4-Acetylphenol sulfate

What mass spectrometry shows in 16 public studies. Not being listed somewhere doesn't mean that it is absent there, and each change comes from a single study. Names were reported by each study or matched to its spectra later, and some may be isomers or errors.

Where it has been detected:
- blood plasma (Homo sapiens)	6 studies
- blood serum (Homo sapiens)	3 studies
- urine (Homo sapiens)	2 studies
- blood serum (Mus musculus)	2 studies
- blood plasma (Mus musculus)	2 studies
- blood serum (Homo sapiens with Plasmodium falciparum)	1 study
- blood plasma (Mus musculus with Plasmodium chabaudi)	1 study
- cecum (Mus musculus with Escherichia coli)	1 study
- cecal contents (Mus musculus)	1 study
- mid small intestine contents (Mus musculus)	1 study
- distal small intestine contents (Mus musculus)	1 study
- blood plasma (Rattus norvegicus)	1 study

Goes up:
- amoxicillin vs vehicle [luminal contents of the cecum of C57BL/6 mice]: 5.6x (n=6)
- amoxicillin vs vehicle [luminal contents of the colon of C57BL/6 mice]: 2.8x (n=5)

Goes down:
- obesity without neuropathy vs lean controls [blood plasma of obese adults vs blood plasma of lean adults without neuropathy]: 2.1x (n=43)
- obese with neuropathy vs lean controls [blood plasma of obese adults vs blood plasma of lean adults without neuropathy]: 1.8x (n=43)